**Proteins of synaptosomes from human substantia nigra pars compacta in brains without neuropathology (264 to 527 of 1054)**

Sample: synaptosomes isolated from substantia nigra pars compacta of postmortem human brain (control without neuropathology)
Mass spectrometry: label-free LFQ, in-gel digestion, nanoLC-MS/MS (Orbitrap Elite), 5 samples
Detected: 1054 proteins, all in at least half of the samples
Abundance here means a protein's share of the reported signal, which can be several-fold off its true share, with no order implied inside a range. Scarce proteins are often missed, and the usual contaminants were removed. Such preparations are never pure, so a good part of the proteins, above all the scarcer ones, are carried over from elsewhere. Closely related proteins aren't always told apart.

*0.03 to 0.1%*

| symbol | description | annotated in |
| --- | --- | --- |
| ACAD9 | Complex I assembly factor ACAD9, mitochondrial | mitochondrion |
| ACADS | Short-chain specific acyl-CoA dehydrogenase, mitochondrial | mitochondrion |
| ACADSB | Short/branched chain specific acyl-CoA dehydrogenase, mitochondrial | mitochondrion |
| ACOT7 | Cytosolic acyl coenzyme A thioester hydrolase | cytoplasm and cytosol |
| ACOT9 | Acyl-coenzyme A thioesterase 9, mitochondrial | mitochondrion |
| ACSF2 | Medium-chain acyl-CoA ligase ACSF2, mitochondrial | mitochondrion |
| ACSL6 | Long-chain-fatty-acid--CoA ligase 6 | mitochondrion and peroxisome |
| AGK | Acylglycerol kinase, mitochondrial | mitochondrion |
| AGPAT5 | 1-acyl-sn-glycerol-3-phosphate acyltransferase epsilon | endoplasmic reticulum and nucleus |
| ANK2 | Ankyrin-2 | cytoplasm and cytoskeleton |
| ANXA6 | Annexin A6 | cytoplasm and melanosome |
| AP2A1 | AP-2 complex subunit alpha-1 | cell membrane and membrane |
| AP2M1 | AP-2 complex subunit mu | cell membrane and membrane |
| APMAP | Adipocyte plasma membrane-associated protein | membrane |
| ARF3/ARF1 | ADP-ribosylation factor 3 | Golgi and cytoplasm |
| ARHGDIA | Rho GDP-dissociation inhibitor 1 | cytoplasm |
| ATP1B2 | Sodium/potassium-transporting ATPase subunit beta-2 | cell membrane |
| ATP2A2 | Sarcoplasmic/endoplasmic reticulum calcium ATPase 2 | endoplasmic reticulum and sarcoplasmic reticulum membrane |
| ATP5PF | ATP synthase peripheral stalk subunit F6, mitochondrial | mitochondrion |
| ATP6AP1 | V-type proton ATPase subunit S1 | endoplasmic reticulum and cytoplasmic vesicle |
| ATP6V1C1 | V-type proton ATPase subunit C 1 | cytoplasmic vesicle and secretory vesicle |
| ATP6V1D | V-type proton ATPase subunit D | membrane and cytoplasmic vesicle |
| ATP6V1E1 | V-type proton ATPase subunit E 1 | apical cell membrane and cytoplasmic vesicle |
| ATP6V1H | V-type proton ATPase subunit H | cytoplasmic vesicle and clathrin-coated vesicle membrane |
| BCS1L | Mitochondrial chaperone BCS1 | mitochondrion |
| BDH1 | D-beta-hydroxybutyrate dehydrogenase, mitochondrial | mitochondrion |
| CA2 | Carbonic anhydrase 2 | cytoplasm and cell membrane |
| CADM3 | Cell adhesion molecule 3 | cell membrane and cell junction |
| CALR | Calreticulin | endoplasmic reticulum and cytoplasm |
| CAP2 | Adenylyl cyclase-associated protein 2 | cell membrane |
| CAPZB | F-actin-capping protein subunit beta | cytoplasm and cytoskeleton |
| CNDP2 | Cytosolic non-specific dipeptidase | cytoplasm |
| CPE | Carboxypeptidase E | cytoplasmic vesicle and secretory vesicle |
| DBT | Lipoamide acyltransferase component of branched-chain alpha-keto acid dehydrogenase complex, mitochondrial | mitochondrion |
| DNAJA3 | DnaJ homolog subfamily A member 3, mitochondrial | mitochondrion and cytoplasm |
| DNAJC11 | DnaJ homolog subfamily C member 11 | mitochondrion |
| DNAJC5 | DnaJ homolog subfamily C member 5 | cytoplasm and cytosol |
| DNM1 | Dynamin-1 | cell membrane and membrane |
| DPP6 | A-type potassium channel modulatory protein DPP6 | cell membrane |
| DPYSL3 | Dihydropyrimidinase-related protein 3 | cytoplasm and cell projection |
| DYNC1H1 | Cytoplasmic dynein 1 heavy chain 1 | cytoplasm and cytoskeleton |
| EPB41L1 | Band 4.1-like protein 1 | cytoplasm and cytoskeleton |
| EPB41L3 | Band 4.1-like protein 3 | cytoplasm and cytoskeleton |
| EPHX1 | Epoxide hydrolase 1 | microsome membrane and endoplasmic reticulum |
| ERLIN2 | Erlin-2 | endoplasmic reticulum |
| FBXO2 | F-box only protein 2 | cytoplasm and microsome membrane |
| FECH | Ferrochelatase, mitochondrial | mitochondrion |
| GANAB | Neutral alpha-glucosidase AB | endoplasmic reticulum and Golgi |
| GFM1 | Elongation factor G, mitochondrial | mitochondrion |
| GJA1 | Gap junction alpha-1 protein | cell membrane and cell junction |
| GNAI2 | Guanine nucleotide-binding protein G(i) subunit alpha-2 | cytoplasm and cytoskeleton |
| GNB2/GNB1 | Guanine nucleotide-binding protein G(I)/G(S)/G(T) subunit beta-2 | cytoplasm and perinuclear region |
| GPD1L | Glycerol-3-phosphate dehydrogenase 1-like protein | cytoplasm |
| GPX1 | Glutathione peroxidase 1 | cytoplasm and mitochondrion |
| GPX4 | Phospholipid hydroperoxide glutathione peroxidase GPX4 | mitochondrion and cytoplasm |
| GRHPR | Glyoxylate reductase/hydroxypyruvate reductase |  |
| GSR | Glutathione reductase, mitochondrial | mitochondrion and cytoplasm |
| GSTK1 | Glutathione S-transferase kappa 1 | peroxisome |
| GSTP1 | Glutathione S-transferase P | cytoplasm and mitochondrion |
| HADH | Hydroxyacyl-coenzyme A dehydrogenase, mitochondrial | mitochondrion |
| HIBADH | 3-hydroxyisobutyrate dehydrogenase, mitochondrial | mitochondrion |
| HIBCH | 3-hydroxyisobutyryl-CoA hydrolase, mitochondrial | mitochondrion |
| HSD17B4 | Peroxisomal multifunctional enzyme type 2 | peroxisome |
| HSDL1 | Inactive hydroxysteroid dehydrogenase-like protein 1 | mitochondrion |
| HSDL2 | Hydroxysteroid dehydrogenase-like protein 2 | peroxisome and mitochondrion |
| HSP90B1 | Endoplasmin | endoplasmic reticulum and sarcoplasmic reticulum lumen |
| HSPA5 | Endoplasmic reticulum chaperone BiP | endoplasmic reticulum and melanosome |
| KYAT3 | Kynurenine--oxoglutarate transaminase 3 |  |
| LARS2 | Leucine--tRNA ligase, mitochondrial | mitochondrion |
| MAP1A | Microtubule-associated protein 1A | cytoplasm and cytoskeleton |
| MAP2K1 | Dual specificity mitogen-activated protein kinase kinase 1 | cytoplasm and cytoskeleton |
| MAPK1 | Mitogen-activated protein kinase 1 | cytoplasm and cytoskeleton |
| MCCC2 | Methylcrotonoyl-CoA carboxylase beta chain, mitochondrial | mitochondrion |
| MMUT | Methylmalonyl-CoA mutase, mitochondrial | mitochondrion and cytoplasm |
| MPC2 | Mitochondrial pyruvate carrier 2 | mitochondrion |
| MT-ND5 | NADH-ubiquinone oxidoreductase chain 5 | mitochondrion |
| MTARC2 | Mitochondrial amidoxime reducing component 2 | mitochondrion and peroxisome |
| NADK2 | NAD kinase 2, mitochondrial | mitochondrion |
| NAPB | Beta-soluble NSF attachment protein | membrane |
| NDRG4 | Protein NDRG4 | cytoplasm and cytosol |
| NDUFA11 | NADH dehydrogenase [ubiquinone] 1 alpha subcomplex subunit 11 | mitochondrion |
| NDUFA5 | NADH dehydrogenase [ubiquinone] 1 alpha subcomplex subunit 5 | mitochondrion |
| NDUFA8 | NADH dehydrogenase [ubiquinone] 1 alpha subcomplex subunit 8 | mitochondrion |
| NDUFB5 | NADH dehydrogenase [ubiquinone] 1 beta subcomplex subunit 5, mitochondrial | mitochondrion |
| NDUFB6 | NADH dehydrogenase [ubiquinone] 1 beta subcomplex subunit 6 | mitochondrion |
| NFASC | Neurofascin | cell membrane and cell junction |
| NFS1 | Cysteine desulfurase | mitochondrion and cytoplasm |
| NIPSNAP3A | Protein NipSnap homolog 3A | cytoplasm and cytosol |
| NPEPPS | Puromycin-sensitive aminopeptidase | cytoplasm and cytosol |
| NUBPL | Iron-sulfur cluster transfer protein NUBPL | mitochondrion |
| OCIAD1 | OCIA domain-containing protein 1 | endosome |
| PADI2 | Protein-arginine deiminase type-2 | cytoplasm |
| PBXIP1 | Pre-B-cell leukemia transcription factor-interacting protein 1 | cytoplasm and cytoskeleton |
| PCCA | Propionyl-CoA carboxylase alpha chain, mitochondrial | mitochondrion |
| PCK2 | Phosphoenolpyruvate carboxykinase [GTP], mitochondrial | mitochondrion |
| PCSK1N | ProSAAS | secreted and Golgi |
| PDE2A | cGMP-dependent 3',5'-cyclic phosphodiesterase | cell membrane and mitochondrion |
| PDXK | Pyridoxal kinase | cytoplasm and cytosol |
| PFKM | ATP-dependent 6-phosphofructokinase, muscle type | cytoplasm |
| PFKP | ATP-dependent 6-phosphofructokinase, platelet type | cytoplasm |
| PFN1 | Profilin-1 | cytoplasm and cytoskeleton |
| PGAM1/PGAM2/PGAM4 | Phosphoglycerate mutase 1 |  |
| PNPT1 | Polyribonucleotide nucleotidyltransferase 1, mitochondrial | cytoplasm and mitochondrion |
| PPA2 | Inorganic pyrophosphatase 2, mitochondrial | mitochondrion |
| PPIA | Peptidyl-prolyl cis-trans isomerase A | cytoplasm and secreted |
| PPP2R1A | Serine/threonine-protein phosphatase 2A 65 kDa regulatory subunit A alpha isoform | cytoplasm and nucleus |
| PRKCG | Protein kinase C gamma type | cytoplasm and perinuclear region |
| PSAT1 | Phosphoserine aminotransferase |  |
| PYGB | Glycogen phosphorylase, brain form |  |
| RAB14 | Ras-related protein Rab-14 | recycling endosome and early endosome membrane |
| RAB3C | Ras-related protein Rab-3C | cell membrane |
| RAB7A | Ras-related protein Rab-7a | cytoplasmic vesicle and phagosome membrane |
| RAC1 | Ras-related C3 botulinum toxin substrate 1 | cell membrane and melanosome |
| RALA | Ras-related protein Ral-A | cell membrane and cleavage furrow |
| RIDA | 2-iminobutanoate/2-iminopropanoate deaminase | cytoplasm and nucleus |
| SCAMP5 | Secretory carrier-associated membrane protein 5 | cell membrane and Golgi |
| SCRN1 | Secernin-1 | cytoplasm |
| SEPTIN11 | Septin-11 | cytoplasm and cytoskeleton |
| SEPTIN2 | Septin-2 | cytoplasm and cytoskeleton |
| SEPTIN3 | Neuronal-specific septin-3 | cytoplasm and cytoskeleton |
| SEPTIN5 | Septin-5 | cytoplasm and cytoskeleton |
| SHMT2 | Serine hydroxymethyltransferase, mitochondrial | mitochondrion and cytoplasm |
| SLC25A20 | Mitochondrial carnitine/acylcarnitine carrier protein | mitochondrion |
| SLC25A25 | Mitochondrial adenyl nucleotide antiporter SLC25A25 | mitochondrion |
| SLC32A1 | Vesicular inhibitory amino acid transporter | cytoplasmic vesicle membrane and presynapse |
| SLC6A11 | Sodium- and chloride-dependent GABA transporter 3 | cell membrane |
| SNAP25 | Synaptosomal-associated protein 25 | cytoplasm and perinuclear region |
| SRGAP3/SRGAP1 | SLIT-ROBO Rho GTPase-activating protein 3 |  |
| SV2A | Synaptic vesicle glycoprotein 2A | presynapse and cytoplasmic vesicle |
| SYT2 | Synaptotagmin-2 | cytoplasmic vesicle and secretory vesicle |
| TECR | Very-long-chain enoyl-CoA reductase | endoplasmic reticulum |
| TFAM | Transcription factor A, mitochondrial | mitochondrion |
| TKT | Transketolase |  |
| TMEM30A | Cell cycle control protein 50A | membrane and cell membrane |
| TMT1A | Thiol S-methyltransferase TMT1A | lipid droplet and endoplasmic reticulum |
| TPI1 | Triosephosphate isomerase | cytoplasm |
| TPP1 | Tripeptidyl-peptidase 1 | lysosome and melanosome |
| TST | Thiosulfate sulfurtransferase | mitochondrion |
| UBA1 | Ubiquitin-like modifier-activating enzyme 1 | cytoplasm and mitochondrion |
| UQCRB | Cytochrome b-c1 complex subunit 7 | mitochondrion |
| USP5 | Ubiquitin carboxyl-terminal hydrolase 5 | cytoplasm and stress granule |
| VAT1L | Synaptic vesicle membrane protein VAT-1 homolog-like |  |
| WDR1 | WD repeat-containing protein 1 | cytoplasm and cytoskeleton |
| YWHAG | 14-3-3 protein gamma | cytoplasm and cytosol |
| YWHAH | 14-3-3 protein eta |  |
| YWHAZ | 14-3-3 protein zeta/delta | cytoplasm and melanosome |

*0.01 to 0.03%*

| gene name | name | annotated in |
| --- | --- | --- |
| AARS1 | Alanine--tRNA ligase, cytoplasmic | cytoplasm and nucleus |
| ABCB7 | Iron-sulfur clusters transporter ABCB7, mitochondrial | mitochondrion |
| ABHD10 | Palmitoyl-protein thioesterase ABHD10, mitochondrial | mitochondrion |
| ABHD11 | sn-1-specific diacylglycerol lipase ABHD11 | mitochondrion |
| ACSS3 | Acyl-CoA synthetase short-chain family member 3, mitochondrial | mitochondrion |
| ACTR2 | Actin-related protein 2 | cytoplasm and cytoskeleton |
| ADD1 | Alpha-adducin | cytoplasm and cytoskeleton |
| AHCYL1/AHCYL2 | S-adenosylhomocysteine hydrolase-like protein 1 | endoplasmic reticulum and cytoplasm |
| AK1 | Adenylate kinase isoenzyme 1 | cytoplasm |
| AKR1A1 | Aldo-keto reductase family 1 member A1 | cytoplasm and cytosol |
| AKR1B1 | Aldo-keto reductase family 1 member B1 | cytoplasm |
| AKR7A2 | Aflatoxin B1 aldehyde reductase member 2 | mitochondrion and Golgi |
| APOE | Apolipoprotein E | secreted and extracellular space |
| ARF4 | ADP-ribosylation factor 4 | Golgi and membrane |
| ARHGAP1 | Rho GTPase-activating protein 1 | cytoplasm |
| ARL6IP5 | PRA1 family protein 3 | endoplasmic reticulum and cell membrane |
| ARPC4 | Actin-related protein 2/3 complex subunit 4 | cytoplasm and cytoskeleton |
| ATAD1 | Outer mitochondrial transmembrane helix translocase | mitochondrion and peroxisome |
| ATAD3A | ATPase family AAA domain-containing protein 3A | mitochondrion |
| ATP2B2 | Plasma membrane calcium-transporting ATPase 2 | cell membrane and synapse |
| ATP5MJ | ATP synthase F(0) complex subunit j, mitochondrial | mitochondrion |
| BCKDHA | 2-oxoisovalerate dehydrogenase subunit alpha, mitochondrial | mitochondrion |
| BCL2L13 | Bcl-2-like protein 13 | mitochondrion and nucleus |
| BSN | Protein bassoon | cytoplasm and presynaptic active zone |
| CA1 | Carbonic anhydrase 1 | cytoplasm |
| CADPS | Calcium-dependent secretion activator 1 | synapse and cytoplasmic vesicle |
| CAMK2B | Calcium/calmodulin-dependent protein kinase type II subunit beta | cytoplasm and cytoskeleton |
| CAP1 | Adenylyl cyclase-associated protein 1 | cell membrane |
| CCDC127 | Coiled-coil domain-containing protein 127 |  |
| CCT2 | T-complex protein 1 subunit beta | cytoplasm |
| CCT3 | T-complex protein 1 subunit gamma | cytoplasm |
| CCT7 | T-complex protein 1 subunit eta | cytoplasm |
| CCT8 | T-complex protein 1 subunit theta | cytoplasm and cytoskeleton |
| CD47 | Leukocyte surface antigen CD47 | cell membrane |
| CHCHD6 | MICOS complex subunit MIC25 | mitochondrion |
| CLU | Clusterin | secreted and cytoplasm |
| CNTN1 | Contactin-1 | cell membrane |
| COA3 | Cytochrome c oxidase assembly factor 3 homolog, mitochondrial | mitochondrion |
| CSRP1 | Cysteine and glycine-rich protein 1 | nucleus |
| DNM3 | Dynamin-3 | cytoplasm and cytoskeleton |
| DYNLL2/DYNLL1 | Dynein light chain 2, cytoplasmic | cytoplasm and cytoskeleton |
| ECI1 | Enoyl-CoA delta isomerase 1, mitochondrial | mitochondrion |
| ECI2 | Enoyl-CoA delta isomerase 2 | mitochondrion and peroxisome |
| EHD3 | EH domain-containing protein 3 | recycling endosome membrane and cell membrane |
| ENDOD1 | Endonuclease domain-containing 1 protein | secreted |
| EPB41L2 | Band 4.1-like protein 2 | cytoplasm and cytoskeleton |
| FAHD2A | Oxaloacetate tautomerase FAHD2A, mitochondrial | mitochondrion |
| FDXR | NADPH:adrenodoxin oxidoreductase, mitochondrial | mitochondrion |
| GATM | Glycine amidinotransferase, mitochondrial | mitochondrion and cytoplasm |
| GDI2 | Rab GDP dissociation inhibitor beta | cytoplasm and membrane |
| GHITM | Growth hormone-inducible transmembrane protein | mitochondrion |
| GSTM2 | Glutathione S-transferase Mu 2 | cytoplasm |
| HAGH | Hydroxyacylglutathione hydrolase, mitochondrial | mitochondrion and cytoplasm |
| HDHD5 | Haloacid dehalogenase-like hydrolase domain-containing 5 |  |
| HEPACAM | Hepatic and glial cell adhesion molecule | cytoplasm and cell membrane |
| HSPA2 | Heat shock-related 70 kDa protein 2 | cytoplasm and cytoskeleton |
| HSPA4L | Heat shock 70 kDa protein 4L | cytoplasm and nucleus |
| HSPB1 | Heat shock protein beta-1 | cytoplasm and nucleus |
| HSPH1 | Heat shock protein 105 kDa | cytoplasm |
| LDHD | Probable D-lactate dehydrogenase, mitochondrial | mitochondrion |
| LYPLAL1 | Lysophospholipase-like protein 1 | cytoplasm and cytosol |
| MAP2 | Microtubule-associated protein 2 | cytoplasm and cytoskeleton |
| MLC1 | Membrane protein MLC1 | membrane and cell membrane |
| MT-ND1 | NADH-ubiquinone oxidoreductase chain 1 | mitochondrion |
| MTHFD1 | C-1-tetrahydrofolate synthase, cytoplasmic | cytoplasm |
| MTX1 | Metaxin-1 | membrane and mitochondrion |
| MTX2 | Metaxin-2 | mitochondrion |
| MYO5A | Unconventional myosin-Va |  |
| NCDN | Neurochondrin | cytoplasm and cytosol |
| NCEH1 | Neutral cholesterol ester hydrolase 1 | cell membrane and microsome |
| NDUFAF4 | NADH dehydrogenase [ubiquinone] 1 alpha subcomplex assembly factor 4 | mitochondrion and membrane |
| NEFL | Neurofilament light polypeptide | cell projection and axon |
| OTUB1 | Ubiquitin thioesterase OTUB1 | cytoplasm |
| PCYOX1 | Prenylcysteine oxidase 1 | lysosome |
| PDE10A | cAMP and cAMP-inhibited cGMP 3',5'-cyclic phosphodiesterase 10A | cytoplasm and cytosol |
| PDE1B | Dual specificity calcium/calmodulin-dependent 3',5'-cyclic nucleotide phosphodiesterase 1B | cytoplasm and cytosol |
| PDK2 | [Pyruvate dehydrogenase (acetyl-transferring)] kinase isozyme 2, mitochondrial | mitochondrion |
| PDK3 | [Pyruvate dehydrogenase (acetyl-transferring)] kinase isozyme 3, mitochondrial | mitochondrion |
| PGD | 6-phosphogluconate dehydrogenase, decarboxylating | cytoplasm |
| PGRMC1 | Membrane-associated progesterone receptor component 1 | microsome membrane and smooth endoplasmic reticulum membrane |
| PHYHIPL | Phytanoyl-CoA hydroxylase-interacting protein-like |  |
| PPIB | Peptidyl-prolyl cis-trans isomerase B | virion and endoplasmic reticulum |
| PPOX | Protoporphyrinogen oxidase | mitochondrion |
| PPP2CA/PPP2CB | Serine/threonine-protein phosphatase 2A catalytic subunit alpha isoform | cytoplasm and nucleus |
| PRKCB | Protein kinase C beta type | cytoplasm and nucleus |
| PRKCSH | Glucosidase 2 subunit beta | endoplasmic reticulum |
| PRRT2 | Proline-rich transmembrane protein 2 | cell membrane and presynaptic cell membrane |
| PTPA | Serine/threonine-protein phosphatase 2A activator | cytoplasm and nucleus |
| RAB2A | Ras-related protein Rab-2A | endoplasmic reticulum and melanosome |
| RAN | GTP-binding nuclear protein Ran | nucleus and cytoplasm |
| RHOT1 | Mitochondrial Rho GTPase 1 | mitochondrion |
| RNH1 | Ribonuclease inhibitor | cytoplasm and nucleus |
| RTN4 | Reticulon-4 | endoplasmic reticulum and cell membrane |
| SARS2 | Serine--tRNA ligase, mitochondrial | mitochondrion |
| SCG2 | Secretogranin-2 | secreted |
| SEPTIN8 | Septin-8 | cytoplasm and cytoskeleton |
| SIRPA/SIRPB1 | Tyrosine-protein phosphatase non-receptor type substrate 1 | membrane |
| SIRT2 | NAD-dependent protein deacetylase sirtuin-2 | nucleus and cytoplasm |
| SLC1A3 | Excitatory amino acid transporter 1 | cell membrane |
| SLC25A10 | Mitochondrial dicarboxylate carrier | mitochondrion |
| SLC25A23 | Mitochondrial adenyl nucleotide antiporter SLC25A23 | mitochondrion |
| SLC25A46 | Mitochondrial outer membrane protein SLC25A46 | mitochondrion |
| SLC27A1 | Long-chain fatty acid transport protein 1 | cell membrane and endomembrane system |
| SLC30A9 | Proton-coupled zinc antiporter SLC30A9, mitochondrial | mitochondrion and nucleus |
| SLC3A2 | Amino acid transporter heavy chain SLC3A2 | apical cell membrane and cell membrane |
| SLC4A4 | Electrogenic sodium bicarbonate cotransporter 1 | basolateral cell membrane and cell membrane |
| SLIRP | SRA stem-loop-interacting RNA-binding protein, mitochondrial | mitochondrion and nucleus |
| TCP1 | T-complex protein 1 subunit alpha | cytoplasm and cytosol |
| THNSL1 | Threonine synthase-like 1 |  |
| TIMM44 | Mitochondrial import inner membrane translocase subunit TIM44 | mitochondrion |
| TMEM177 | Transmembrane protein 177 | mitochondrion |
| TMLHE | Trimethyllysine dioxygenase, mitochondrial | mitochondrion |
| TOMM40 | Mitochondrial import receptor subunit TOM40 homolog | mitochondrion |
| TSFM | Elongation factor Ts, mitochondrial | mitochondrion |
| VCP | Transitional endoplasmic reticulum ATPase | cytoplasm and cytosol |
| VPS35 | Vacuolar protein sorting-associated protein 35 | cytoplasm and membrane |
| WARS2 | Tryptophan--tRNA ligase, mitochondrial | mitochondrion |
| WDR7 | WD repeat-containing protein 7 |  |